Title: Succinic anhydride

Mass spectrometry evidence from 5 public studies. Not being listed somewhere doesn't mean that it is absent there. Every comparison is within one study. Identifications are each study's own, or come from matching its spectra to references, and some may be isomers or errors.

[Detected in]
  mother bulb (Corydalis yanhusuo)	1 study
  son bulb (Corydalis yanhusuo)	1 study
  fruit (Eriobotrya japonica)	1 study
  colorectal cancer cells (Homo sapiens)	1 study
  kidney cortex (Mus musculus)	1 study
  liver (Mus musculus)	1 study

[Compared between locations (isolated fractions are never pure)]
  son bulb vs mother bulb, expansion period [Corydalis yanhusuo]: 2.4x lower (n=3)